**Cleavage and polyadenylation specificity factor subunit 4 (Cpsf4l), Mus musculus [E9Q2N0]**

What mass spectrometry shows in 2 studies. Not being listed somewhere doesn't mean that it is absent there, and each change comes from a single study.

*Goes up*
- oocytes isolated from mouse ovaries; postnatal day 5 vs day 2: quantified only in P5 (n=6)
- oocytes isolated from mouse ovaries; postnatal day 10 vs day 5: 2.7x (n=6)

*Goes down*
- oocyte-like cells (mini-oocytes) induced in culture from mouse embryonic stem cells vs fully grown oocytes collected from ovaries of mice; 4F mini-oocytes (day 21) vs in vivo fully grown oocytes: quantified only in In vivo oocytes (n=3)
- oocyte-like cells (mini-oocytes) induced in culture from mouse embryonic stem cells vs fully grown oocytes collected from ovaries of mice; 8F mini-oocytes (day 21) vs in vivo fully grown oocytes: quantified only in In vivo oocytes (n=3)